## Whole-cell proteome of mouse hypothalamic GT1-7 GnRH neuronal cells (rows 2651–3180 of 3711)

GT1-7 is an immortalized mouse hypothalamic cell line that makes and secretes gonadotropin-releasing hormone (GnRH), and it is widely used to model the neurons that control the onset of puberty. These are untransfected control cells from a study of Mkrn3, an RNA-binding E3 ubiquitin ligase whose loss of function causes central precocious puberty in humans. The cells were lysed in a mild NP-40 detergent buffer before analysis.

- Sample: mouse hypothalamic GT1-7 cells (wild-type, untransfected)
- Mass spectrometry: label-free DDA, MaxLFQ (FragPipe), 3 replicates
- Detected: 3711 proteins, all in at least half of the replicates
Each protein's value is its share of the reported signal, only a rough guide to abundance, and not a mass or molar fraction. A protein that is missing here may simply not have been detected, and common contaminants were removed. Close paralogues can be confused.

2651. Larp1 [Q6ZQ58] — 32 ppm
2652. Emc10 [Q3TAS6] — 32 ppm
2653. Kdm1a [Q6ZQ88] — 32 ppm
2654. Mtrex [Q9CZU3] — 32 ppm
2655. Exoc5 [Q3TPX4] — 32 ppm
2656. Akr1c13 [Q8VC28] — 32 ppm
2657. Tars2 [Q3UQ84] — 32 ppm
2658. Q91V76, Ester hydrolase C11orf54 homolog — 32 ppm
2659. Pbx1 [P41778] — 32 ppm
2660. Bace2 [Q9JL18] — 32 ppm
2661. Cept1 [Q8BGS7] — 32 ppm
2662. Mrpl40 [Q9Z2Q5] — 32 ppm
2663. Zc2hc1a [Q8BJH1] — 32 ppm
2664. Atad3a [Q925I1] — 32 ppm
2665. Prpf31 [Q8CCF0] — 32 ppm
2666. Sardh [Q99LB7] — 32 ppm
2667. Snx17 [Q8BVL3] — 32 ppm
2668. Snx9 [Q91VH2] — 32 ppm
2669. Cbl [P22682] — 32 ppm
2670. Clcn5 [Q9WVD4] — 32 ppm
2671. Myo5a [Q99104] — 32 ppm
2672. Isca2 [Q9DCB8] — 32 ppm
2673. Slc25a20 [Q9Z2Z6] — 32 ppm
2674. Ghdc [Q99J23] — 32 ppm
2675. Ash2l [Q91X20] — 32 ppm
2676. Pak1ip1 [Q9DCE5] — 32 ppm
2677. Elmod2 [Q8BGF6] — 32 ppm
2678. Bccip [Q9CWI3] — 32 ppm
2679. Cetn2 [Q9R1K9] — 32 ppm
2680. Mgrn1 [Q9D074] — 32 ppm
2681. Ccdc91 [Q9D8L5] — 32 ppm
2682. Rhot2 [Q8JZN7] — 32 ppm
2683. Uqcc2 [Q9CQY6] — 31 ppm
2684. Rae1 [Q8C570] — 31 ppm
2685. Morf4l1 [P60762] — 31 ppm
2686. Lsg1 [Q3UM18] — 31 ppm
2687. Abhd6 [Q8R2Y0] — 31 ppm
2688. Gsk3a [Q2NL51] — 31 ppm
2689. Klhdc4 [Q921I2] — 31 ppm
2690. Ebf3 [O08791] — 31 ppm
2691. Rbmxl1 [Q91VM5] — 31 ppm
2692. Exosc4 [Q921I9] — 31 ppm
2693. Elp1 [Q7TT37] — 31 ppm
2694. Rigi [Q6Q899] — 31 ppm
2695. Lipa [Q9Z0M5] — 31 ppm
2696. Pold3 [Q9EQ28] — 31 ppm
2697. Ece2 [B2RQR8] — 31 ppm
2698. Rtf1 [A2AQ19] — 31 ppm
2699. Mrps16 [Q9CPX7] — 31 ppm
2700. Taok1 [Q5F2E8] — 31 ppm
2701. Tbc1d8b [A3KGB4] — 31 ppm
2702. Ube2h [P62257] — 31 ppm
2703. Rtf2 [Q99K95] — 31 ppm
2704. Unc45a [Q99KD5] — 31 ppm
2705. Ssbp2 [Q9CYZ8] — 31 ppm
2706. Clasp2 [Q8BRT1] — 31 ppm
2707. Isoc1 [Q91V64] — 31 ppm
2708. Ccdc90b [Q8C3X2] — 31 ppm
2709. Scyl1 [Q9EQC5] — 31 ppm
2710. Git2 [Q9JLQ2] — 31 ppm
2711. Prepl [Q8C167] — 31 ppm
2712. Mrps21 [P58059] — 31 ppm
2713. Cxadr [P97792] — 30 ppm
2714. Nufip2 [Q5F2E7] — 30 ppm
2715. Mdp1 [Q9D967] — 30 ppm
2716. Zmiz1 [Q6P1E1] — 30 ppm
2717. Grk2 [Q99MK8] — 30 ppm
2718. Naaa [Q9D7V9] — 30 ppm
2719. Mettl16 [Q9CQG2] — 30 ppm
2720. Nid2 [O88322] — 30 ppm
2721. Wdr48 [Q8BH57] — 30 ppm
2722. Cnot9 [Q9JKY0] — 30 ppm
2723. Mrps23 [Q8VE22] — 30 ppm
2724. Haus7 [Q8BKT8] — 30 ppm
2725. Nek7 [Q9ES74] — 30 ppm
2726. Tmem9b [Q9JJR8] — 30 ppm
2727. Osbpl1a [Q91XL9] — 30 ppm
2728. Tprkb [Q8QZZ7] — 30 ppm
2729. Gopc [Q8BH60] — 30 ppm
2730. Cyld [Q80TQ2] — 30 ppm
2731. Wdr44 [Q6NVE8] — 30 ppm
2732. Apeh [Q8R146] — 30 ppm
2733. Glul [P15105] — 30 ppm
2734. Slc25a25 [A2ASZ8] — 30 ppm
2735. Bri3 [P28662] — 30 ppm
2736. Nfkb2 [Q9WTK5] — 30 ppm
2737. Kif5c [P28738] — 30 ppm
2738. Dtd2 [Q8BHA3] — 30 ppm
2739. Nqo1 [Q64669] — 30 ppm
2740. Bag1 [Q60739] — 30 ppm
2741. Cks1b [P61025] — 30 ppm
2742. Atp7a [Q64430] — 30 ppm
2743. Itsn1 [Q9Z0R4] — 30 ppm
2744. Nup214 [Q80U93] — 30 ppm
2745. Rab24 [P35290] — 29 ppm
2746. Nop58 [Q6DFW4] — 29 ppm
2747. Xpot [Q9CRT8] — 29 ppm
2748. Zc3hav1 [Q3UPF5] — 29 ppm
2749. Synj1 [Q8CHC4] — 29 ppm
2750. Dock1 [Q8BUR4] — 29 ppm
2751. Epm2aip1 [Q8VEH5] — 29 ppm
2752. Exoc6b [A6H5Z3] — 29 ppm
2753. Lrch3 [Q8BVU0] — 29 ppm
2754. Arhgap31 [A6X8Z5] — 29 ppm
2755. Ptpn2 [Q06180] — 29 ppm
2756. Srgap2 [Q91Z67] — 29 ppm
2757. Polr2b [Q8CFI7] — 29 ppm
2758. Ext2 [P70428] — 29 ppm
2759. Apbb1ip [Q8R5A3] — 29 ppm
2760. Kirrel1 [Q80W68] — 29 ppm
2761. Ccdc51 [Q3URS9] — 29 ppm
2762. Strn4 [P58404] — 29 ppm
2763. Tmem63a [Q91YT8] — 29 ppm
2764. Ube2o [Q6ZPJ3] — 29 ppm
2765. Tspan15 [F7BWT7] — 29 ppm
2766. Echdc2 [Q3TLP5] — 29 ppm
2767. Bcar1 [Q61140] — 29 ppm
2768. Sort1 [Q6PHU5] — 29 ppm
2769. Q8C3W1, Uncharacterized protein C1orf198 homolog — 29 ppm
2770. Dglucy [Q8BH86] — 29 ppm
2771. Timmdc1 [Q8BUY5] — 29 ppm
2772. Gatad2b [Q8VHR5] — 29 ppm
2773. Rab4a [P56371] — 29 ppm
2774. Tbc1d17 [Q8BYH7] — 29 ppm
2775. Abcd1 [P48410] — 29 ppm
2776. Dtna [Q9D2N4] — 29 ppm
2777. Pomgnt2 [Q8BW41] — 29 ppm
2778. Otud7b [B2RUR8] — 29 ppm
2779. Ppm1a [P49443] — 29 ppm
2780. Polr2e [Q80UW8] — 28 ppm
2781. Carnmt1 [Q80UY1] — 28 ppm
2782. Vps52 [Q8C754] — 28 ppm
2783. Timm10b [Q9WV96] — 28 ppm
2784. Oxsm [Q9D404] — 28 ppm
2785. Adam17 [Q9Z0F8] — 28 ppm
2786. Igsf11 [P0C673] — 28 ppm
2787. Ttc9c [Q810A3] — 28 ppm
2788. Mpst [Q99J99] — 28 ppm
2789. Pxn [Q8VI36] — 28 ppm
2790. Pomp [Q9CQT5] — 28 ppm
2791. Eps15 [P42567] — 28 ppm
2792. Trmt10c [Q3UFY8] — 28 ppm
2793. Tor2a [Q8R1J9] — 28 ppm
2794. Seh1l [Q8R2U0] — 28 ppm
2795. Cluh [Q5SW19] — 28 ppm
2796. Abraxas2 [Q3TCJ1] — 28 ppm
2797. Slc12a7 [Q9WVL3] — 28 ppm
2798. Crlf3 [Q9Z2L7] — 28 ppm
2799. Ankmy2 [Q3TPE9] — 28 ppm
2800. Zpr1 [Q62384] — 28 ppm
2801. Farp1 [F8VPU2] — 28 ppm
2802. Kif1a [P33173] — 28 ppm
2803. Dhx30 [Q99PU8] — 28 ppm
2804. Ntan1 [Q64311] — 28 ppm
2805. Asb4 [Q9WV71] — 28 ppm
2806. Xrcc1 [Q60596] — 28 ppm
2807. Exosc9 [Q9JHI7] — 28 ppm
2808. Xrcc6 [P23475] — 28 ppm
2809. Exoc8 [Q6PGF7] — 28 ppm
2810. Ddrgk1 [Q80WW9] — 28 ppm
2811. Ptbp2 [Q91Z31] — 28 ppm
2812. Mta3 [Q924K8] — 27 ppm
2813. Tm9sf1 [Q9DBU0] — 27 ppm
2814. Dhrs7b [Q99J47] — 27 ppm
2815. L2hgdh [Q91YP0] — 27 ppm
2816. Zc3h4 [Q6ZPZ3] — 27 ppm
2817. Crebbp [P45481] — 27 ppm
2818. Ugp2 [Q91ZJ5] — 27 ppm
2819. Piezo1 [E2JF22] — 27 ppm
2820. Rassf2 [Q8BMS9] — 27 ppm
2821. Ddhd2 [Q80Y98] — 27 ppm
2822. Rdh14 [Q9ERI6] — 27 ppm
2823. Ubqln4 [Q99NB8] — 27 ppm
2824. Exoc2 [Q9D4H1] — 27 ppm
2825. Gnao1 [P18872] — 27 ppm
2826. Exoc7 [O35250] — 27 ppm
2827. Sf3a2 [Q62203] — 27 ppm
2828. Dctn5 [Q9QZB9] — 27 ppm
2829. Golm2 [Q6P2L7] — 27 ppm
2830. Nxn [P97346] — 27 ppm
2831. Wdr7 [Q920I9] — 27 ppm
2832. Ado [Q6PDY2] — 27 ppm
2833. Rock1 [P70335] — 27 ppm
2834. Myo1d [Q5SYD0] — 27 ppm
2835. Ankfy1 [Q810B6] — 27 ppm
2836. Ift22 [Q9DAI2] — 27 ppm
2837. Mrpl13 [Q9D1P0] — 27 ppm
2838. Armc8 [Q9DBR3] — 27 ppm
2839. Isg15 [Q64339] — 27 ppm
2840. Bcs1l [Q9CZP5] — 27 ppm
2841. Timm29 [Q8BGX2] — 27 ppm
2842. Hells [Q60848] — 27 ppm
2843. Stx8 [O88983] — 27 ppm
2844. Epn1 [Q80VP1] — 27 ppm
2845. Parg [O88622] — 27 ppm
2846. Cdc26 [Q99JP4] — 27 ppm
2847. Poldip3 [Q8BG81] — 27 ppm
2848. Usp24 [B1AY13] — 27 ppm
2849. Cyth2 [P63034] — 27 ppm
2850. Naa30 [Q8CES0] — 26 ppm
2851. Luc7l [Q9CYI4] — 26 ppm
2852. Ube4b [Q9ES00] — 26 ppm
2853. Uba5 [Q8VE47] — 26 ppm
2854. Frg1 [P97376] — 26 ppm
2855. Snrnp200 [Q6P4T2] — 26 ppm
2856. Mrps34 [Q9JIK9] — 26 ppm
2857. Bysl [O54825] — 26 ppm
2858. Diablo [Q9JIQ3] — 26 ppm
2859. Galk2 [Q68FH4] — 26 ppm
2860. Slmap [Q3URD3] — 26 ppm
2861. Rpl22l1 [Q9D7S7] — 26 ppm
2862. Gtpbp1 [O08582] — 26 ppm
2863. Tom1l2 [Q5SRX1] — 26 ppm
2864. Mrto4 [Q9D0I8] — 26 ppm
2865. Kif3b [Q61771] — 26 ppm
2866. Yipf3 [Q3UDR8] — 26 ppm
2867. Cmss1 [Q9CZT6] — 26 ppm
2868. Vps35l [Q8BWQ6] — 26 ppm
2869. Stag2 [O35638] — 26 ppm
2870. Mgat2 [Q921V5] — 26 ppm
2871. Trappc13 [Q3TIR1] — 26 ppm
2872. Exosc3 [Q7TQK4] — 26 ppm
2873. Spg7 [Q3ULF4] — 26 ppm
2874. Arpc1a [Q9R0Q6] — 26 ppm
2875. Efnb1 [P52795] — 26 ppm
2876. Homer3 [Q99JP6] — 26 ppm
2877. Mrpl58 [Q8R035] — 26 ppm
2878. Prkg1 [P0C605] — 26 ppm
2879. Wdr11 [Q8K1X1] — 26 ppm
2880. Dcp1a [Q91YD3] — 26 ppm
2881. Arvcf [P98203] — 26 ppm
2882. Palm [Q9Z0P4] — 26 ppm
2883. Ripor1 [Q68FE6] — 25 ppm
2884. Efemp1 [Q8BPB5] — 25 ppm
2885. Ngly1 [Q9JI78] — 25 ppm
2886. Slc35a2 [Q9R0M8] — 25 ppm
2887. Pkn2 [Q8BWW9] — 25 ppm
2888. Ythdf3 [Q8BYK6] — 25 ppm
2889. Eloa [Q8CB77] — 25 ppm
2890. Gm2a [Q60648] — 25 ppm
2891. Exosc10 [P56960] — 25 ppm
2892. Lsm14a [Q8K2F8] — 25 ppm
2893. Mrps7 [Q80X85] — 25 ppm
2894. Washc1 [Q8VDD8] — 25 ppm
2895. Lonp2 [Q9DBN5] — 25 ppm
2896. Pacc1 [Q9D771] — 25 ppm
2897. Elp3 [Q9CZX0] — 25 ppm
2898. Plod2 [Q9R0B9] — 25 ppm
2899. Pacs1 [Q8K212] — 25 ppm
2900. Nif3l1 [Q9EQ80] — 25 ppm
2901. Dtnb [O70585] — 25 ppm
2902. Kif3a [P28741] — 25 ppm
2903. Ptk2 [P34152] — 25 ppm
2904. Supt6h [Q62383] — 25 ppm
2905. Usp8 [Q80U87] — 25 ppm
2906. Rrp12 [Q6P5B0] — 25 ppm
2907. Vps26c [O35075] — 25 ppm
2908. Dyrk1a [Q61214] — 25 ppm
2909. Gtf2f2 [Q8R0A0] — 25 ppm
2910. Efnb2 [P52800] — 25 ppm
2911. Agap3 [Q8VHH5] — 25 ppm
2912. Nolc1 [E9Q5C9] — 25 ppm
2913. Odr4 [Q4PJX1] — 25 ppm
2914. Slitrk2 [Q810C0] — 25 ppm
2915. Nelfe [P19426] — 25 ppm
2916. Prkab1 [Q9R078] — 25 ppm
2917. Mrpl19 [Q9D338] — 24 ppm
2918. Bola3 [Q8CEI1] — 24 ppm
2919. Chuk [Q60680] — 24 ppm
2920. Wdr13 [Q91V09] — 24 ppm
2921. Dera [Q91YP3] — 24 ppm
2922. Ranbp2 [Q9ERU9] — 24 ppm
2923. Naa10 [Q9QY36] — 24 ppm
2924. Racgap1 [Q9WVM1] — 24 ppm
2925. Eml4 [Q3UMY5] — 24 ppm
2926. Tbk1 [Q9WUN2] — 24 ppm
2927. Gmppb [Q8BTZ7] — 24 ppm
2928. Pdpk1 [Q9Z2A0] — 24 ppm
2929. Pi4ka [E9Q3L2] — 24 ppm
2930. Carm1 [Q9WVG6] — 24 ppm
2931. Ppp2r5e [Q61151] — 24 ppm
2932. Gtf2f1 [Q3THK3] — 24 ppm
2933. Cherp [Q8CGZ0] — 24 ppm
2934. Lgalsl [Q8VED9] — 24 ppm
2935. Fkbp14 [P59024] — 24 ppm
2936. Cpsf3 [Q9QXK7] — 24 ppm
2937. Epha2 [Q03145] — 24 ppm
2938. Tmem65 [Q4VAE3] — 24 ppm
2939. Tkfc [Q8VC30] — 24 ppm
2940. Glt8d1 [Q6NSU3] — 24 ppm
2941. Snrpc [Q62241] — 24 ppm
2942. Usp39 [Q3TIX9] — 24 ppm
2943. Ikbkg [O88522] — 24 ppm
2944. Cplx2 [P84086] — 24 ppm
2945. Naa35 [Q6PHQ8] — 24 ppm
2946. Obsl1 [D3YYU8] — 24 ppm
2947. Mrps18b [Q99N84] — 24 ppm
2948. Nelfb [Q8C4Y3] — 24 ppm
2949. Pclaf [Q9CQX4] — 24 ppm
2950. Mrpl16 [Q99N93] — 24 ppm
2951. Gpc1 [Q9QZF2] — 24 ppm
2952. Me3 [Q8BMF3] — 24 ppm
2953. Vps18 [Q8R307] — 23 ppm
2954. Lactb2 [Q99KR3] — 23 ppm
2955. H1-3 [P43277] — 23 ppm
2956. Gins1 [Q9CZ15] — 23 ppm
2957. Cars2 [Q8BYM8] — 23 ppm
2958. Cstf1 [Q99LC2] — 23 ppm
2959. Ppp1r21 [Q3TDD9] — 23 ppm
2960. Kdm3b [Q6ZPY7] — 23 ppm
2961. Ddx42 [Q810A7] — 23 ppm
2962. Cdc42bpb [Q7TT50] — 23 ppm
2963. Dcun1d5 [Q9CXV9] — 23 ppm
2964. Cnot7 [Q60809] — 23 ppm
2965. Jmjd6 [Q9ERI5] — 23 ppm
2966. Phax [Q9JJT9] — 23 ppm
2967. Sec24a [Q3U2P1] — 23 ppm
2968. Spcs1 [Q9D958] — 23 ppm
2969. Nup210 [Q9QY81] — 23 ppm
2970. Hspbp1 [Q99P31] — 23 ppm
2971. Parp9 [Q8CAS9] — 23 ppm
2972. Sdk1 [Q3UH53] — 23 ppm
2973. Tbcc [Q8VCN9] — 23 ppm
2974. Ipo8 [Q7TMY7] — 23 ppm
2975. Surf1 [P09925] — 23 ppm
2976. Irf2bp2 [E9Q1P8] — 23 ppm
2977. Numa1 [E9Q7G0] — 23 ppm
2978. Plrg1 [Q922V4] — 23 ppm
2979. Tmem59 [Q9QY73] — 22 ppm
2980. Stambp [Q9CQ26] — 22 ppm
2981. Rbm25 [B2RY56] — 22 ppm
2982. Nmt2 [O70311] — 22 ppm
2983. Anapc7 [Q9WVM3] — 22 ppm
2984. Fam114a2 [Q8VE88] — 22 ppm
2985. Atp11c [Q9QZW0] — 22 ppm
2986. B4gat1 [Q8BWP8] — 22 ppm
2987. Tm2d2 [Q8R0I4] — 22 ppm
2988. Ggps1 [Q9WTN0] — 22 ppm
2989. Agpat5 [Q9D1E8] — 22 ppm
2990. Dis3 [Q9CSH3] — 22 ppm
2991. Yipf6 [Q8BR70] — 22 ppm
2992. Dnajb12 [Q9QYI4] — 22 ppm
2993. Txndc15 [Q6P6J9] — 22 ppm
2994. Atp2c1 [Q80XR2] — 22 ppm
2995. Rabgef1 [Q9JM13] — 22 ppm
2996. Gch1 [Q05915] — 22 ppm
2997. Fam91a1 [Q3UVG3] — 22 ppm
2998. Kif11 [Q6P9P6] — 22 ppm
2999. Dcun1d1 [Q9QZ73] — 22 ppm
3000. Acp6 [Q8BP40] — 22 ppm
3001. Thumpd3 [P97770] — 22 ppm
3002. Ciao1 [Q99KN2] — 22 ppm
3003. Anapc4 [Q91W96] — 22 ppm
3004. Cdc16 [Q8R349] — 22 ppm
3005. Tmcc1 [Q69ZZ6] — 22 ppm
3006. Snap91 [Q61548] — 22 ppm
3007. Nup133 [Q8R0G9] — 22 ppm
3008. Dcaf8 [Q8N7N5] — 22 ppm
3009. Slc30a9 [Q5IRJ6] — 22 ppm
3010. Amfr [Q9R049] — 22 ppm
3011. Ubac2 [Q8R1K1] — 22 ppm
3012. Tfip11 [Q9ERA6] — 22 ppm
3013. Uckl1 [Q91YL3] — 22 ppm
3014. Man1a2 [P39098] — 22 ppm
3015. Mepce [Q8K3A9] — 21 ppm
3016. Kctd10 [Q922M3] — 21 ppm
3017. Q6PIU9, Uncharacterized protein FLJ45252 homolog — 21 ppm
3018. Cdc23 [Q8BGZ4] — 21 ppm
3019. Hgsnat [Q3UDW8] — 21 ppm
3020. Wdr4 [Q9EP82] — 21 ppm
3021. Syvn1 [Q9DBY1] — 21 ppm
3022. Mrpl23 [O35972] — 21 ppm
3023. Dpp9 [Q8BVG4] — 21 ppm
3024. Lmcd1 [Q8VEE1] — 21 ppm
3025. Efl1 [Q8C0D5] — 21 ppm
3026. Lrrfip2 [Q91WK0] — 21 ppm
3027. Eif2ak3 [Q9Z2B5] — 21 ppm
3028. Mrps24 [Q9CQV5] — 21 ppm
3029. Prpf8 [Q99PV0] — 21 ppm
3030. Mvd [Q99JF5] — 21 ppm
3031. Isca1 [Q9D924] — 21 ppm
3032. Gak [Q99KY4] — 21 ppm
3033. Dynlt3 [P56387] — 21 ppm
3034. Rnf20 [Q5DTM8] — 21 ppm
3035. Asl [Q91YI0] — 21 ppm
3036. Trappc11 [B2RXC1] — 21 ppm
3037. Ildr2 [B5TVM2] — 21 ppm
3038. Lmbrd1 [Q8K0B2] — 21 ppm
3039. Nelfa [Q8BG30] — 21 ppm
3040. Cog5 [Q8C0L8] — 21 ppm
3041. Acbd5 [Q5XG73] — 21 ppm
3042. Tbc1d5 [Q80XQ2] — 21 ppm
3043. Atp6v0a2 [P15920] — 21 ppm
3044. Kcmf1 [Q80UY2] — 21 ppm
3045. Atp11b [Q6DFW5] — 21 ppm
3046. Qrich1 [Q3UA37] — 21 ppm
3047. Mrpl47 [Q8K2Y7] — 21 ppm
3048. Ndufaf7 [Q9CWG8] — 21 ppm
3049. Rbbp9 [O88851] — 21 ppm
3050. C2cd2 [E9Q3C1] — 21 ppm
3051. Dtx3l [Q3UIR3] — 21 ppm
3052. Babam1 [Q3UI43] — 21 ppm
3053. Add3 [Q9QYB5] — 20 ppm
3054. Tjap1 [Q9DCD5] — 20 ppm
3055. Lgals9 [O08573] — 20 ppm
3056. Mrgbp [Q9DAT2] — 20 ppm
3057. Micu1 [Q8VCX5] — 20 ppm
3058. Eri3 [Q8C460] — 20 ppm
3059. Osbpl5 [Q9ER64] — 20 ppm
3060. Otud6b [Q8K2H2] — 20 ppm
3061. Ppp6r1 [Q7TSI3] — 20 ppm
3062. Gfus [P23591] — 20 ppm
3063. Spc25 [Q3UA16] — 20 ppm
3064. Rrp9 [Q91WM3] — 20 ppm
3065. Gdpd1 [Q9CRY7] — 20 ppm
3066. Prpf6 [Q91YR7] — 20 ppm
3067. Zfr [O88532] — 20 ppm
3068. Mapk8ip3 [Q9ESN9] — 20 ppm
3069. Shc1 [P98083] — 20 ppm
3070. Bzw2 [Q91VK1] — 20 ppm
3071. Pals1 [Q9JLB2] — 20 ppm
3072. Nt5dc3 [Q3UHB1] — 20 ppm
3073. Lias [Q99M04] — 20 ppm
3074. Plaur [P35456] — 20 ppm
3075. C2cd2l [Q80X80] — 20 ppm
3076. Ankrd13a [Q80UP5] — 20 ppm
3077. Anapc5 [Q8BTZ4] — 20 ppm
3078. Gpat4 [Q8K2C8] — 20 ppm
3079. Lemd2 [Q6DVA0] — 20 ppm
3080. Haus5 [Q9D786] — 20 ppm
3081. Ppil2 [Q9D787] — 20 ppm
3082. Axl [Q00993] — 20 ppm
3083. Larp4b [Q6A0A2] — 20 ppm
3084. Bsdc1 [Q80Y55] — 20 ppm
3085. Ube4a [E9Q735] — 20 ppm
3086. Mrps31 [Q61733] — 20 ppm
3087. Crmp1 [P97427] — 20 ppm
3088. Hirip3 [Q8BLH7] — 20 ppm
3089. Phactr4 [Q501J7] — 20 ppm
3090. Stx17 [Q9D0I4] — 20 ppm
3091. Tmem87a [Q8BXN9] — 19 ppm
3092. Cbx1 [P83917] — 19 ppm
3093. Casp7 [P97864] — 19 ppm
3094. Ranbp10 [Q6VN19] — 19 ppm
3095. Ptpn12 [P35831] — 19 ppm
3096. Snrnp40 [Q6PE01] — 19 ppm
3097. Reps2 [Q80XA6] — 19 ppm
3098. Pisd [Q8BSF4] — 19 ppm
3099. Pgs1 [Q8BHF7] — 19 ppm
3100. Susd2 [Q9DBX3] — 19 ppm
3101. Rbms1 [Q91W59] — 19 ppm
3102. Anapc1 [P53995] — 19 ppm
3103. Crot [Q9DC50] — 19 ppm
3104. Mrps9 [Q9D7N3] — 19 ppm
3105. Ipo11 [Q8K2V6] — 19 ppm
3106. Sbno1 [Q689Z5] — 19 ppm
3107. Gnl3 [Q8CI11] — 19 ppm
3108. Mrpl24 [Q9CQ06] — 19 ppm
3109. Ppp4r1 [Q8K2V1] — 19 ppm
3110. Snx30 [Q8CE50] — 19 ppm
3111. Crim1 [Q9JLL0] — 19 ppm
3112. Q9CWU4, UPF0690 protein C1orf52 homolog — 19 ppm
3113. Rex1bd [Q9CYZ6] — 19 ppm
3114. Cdc73 [Q8JZM7] — 19 ppm
3115. Ccdc6 [D3YZP9] — 19 ppm
3116. Spns1 [Q8R0G7] — 19 ppm
3117. Dennd4c [A6H8H2] — 19 ppm
3118. Afg1l [Q3V384] — 19 ppm
3119. Ufsp2 [Q99K23] — 19 ppm
3120. Bud23 [Q9CY21] — 19 ppm
3121. Mprip [P97434] — 19 ppm
3122. Hgfac [Q9R098] — 19 ppm
3123. Snap47 [Q8R570] — 19 ppm
3124. Neo1 [P97798] — 19 ppm
3125. Washc4 [Q3UMB9] — 19 ppm
3126. Bles03 [Q8VD62] — 19 ppm
3127. Ypel5 [P62700] — 19 ppm
3128. Gtf3c4 [Q8BMQ2] — 18 ppm
3129. Slc30a7 [Q9JKN1] — 18 ppm
3130. Rnf40 [Q3U319] — 18 ppm
3131. Ate1 [Q9Z2A5] — 18 ppm
3132. Clip2 [Q9Z0H8] — 18 ppm
3133. Tmf1 [B9EKI3] — 18 ppm
3134. Trmt1 [Q3TX08] — 18 ppm
3135. Etv6 [P97360] — 18 ppm
3136. Znf622 [Q91VY9] — 18 ppm
3137. Ubr7 [Q8BU04] — 18 ppm
3138. Steep1 [Q8VDP2] — 18 ppm
3139. Lrrc57 [Q9D1G5] — 18 ppm
3140. Mrpl10 [Q3TBW2] — 18 ppm
3141. Tpst2 [O88856] — 18 ppm
3142. Gstz1 [Q9WVL0] — 18 ppm
3143. Wnk1 [P83741] — 18 ppm
3144. Vps53 [Q8CCB4] — 18 ppm
3145. Exoc3 [Q6KAR6] — 18 ppm
3146. Brcc3 [P46737] — 18 ppm
3147. Bag5 [Q8CI32] — 18 ppm
3148. Osbpl2 [Q8BX94] — 18 ppm
3149. Ifi27l2b [Q8VC49] — 18 ppm
3150. Elac2 [Q80Y81] — 18 ppm
3151. Dnaaf5 [B9EJR8] — 18 ppm
3152. Zfand2b [Q91X58] — 18 ppm
3153. Map4k5 [Q8BPM2] — 18 ppm
3154. Pex39 [Q9D727] — 18 ppm
3155. Lrrn4cl [Q3TYX2] — 18 ppm
3156. Mlst8 [Q9DCJ1] — 18 ppm
3157. Cog7 [Q3UM29] — 18 ppm
3158. Pole [Q9WVF7] — 18 ppm
3159. Syn1 [O88935] — 18 ppm
3160. Tbc1d4 [Q8BYJ6] — 18 ppm
3161. Ciao2b [Q9D187] — 18 ppm
3162. Lrba [Q9ESE1] — 18 ppm
3163. Sumf2 [Q8BPG6] — 18 ppm
3164. Gfm2 [Q8R2Q4] — 18 ppm
3165. Mmab [Q9D273] — 18 ppm
3166. Notch2 [O35516] — 18 ppm
3167. Golga7 [Q91W53] — 18 ppm
3168. Lrrc8a [Q80WG5] — 18 ppm
3169. Mia2 [Q91ZV0] — 18 ppm
3170. Hip1r [Q9JKY5] — 18 ppm
3171. Cnst [Q8CBC4] — 18 ppm
3172. Cux1 [P70403] — 18 ppm
3173. Trappc2 [Q9CQP2] — 18 ppm
3174. Diaph2 [O70566] — 18 ppm
3175. Pnpt1 [Q8K1R3] — 18 ppm
3176. Csnk1d [Q9DC28] — 18 ppm
3177. Glyr1 [Q922P9] — 18 ppm
3178. Magi3 [Q9EQJ9] — 18 ppm
3179. Xrcc5 [P27641] — 18 ppm
3180. Akap9 [Q70FJ1] — 18 ppm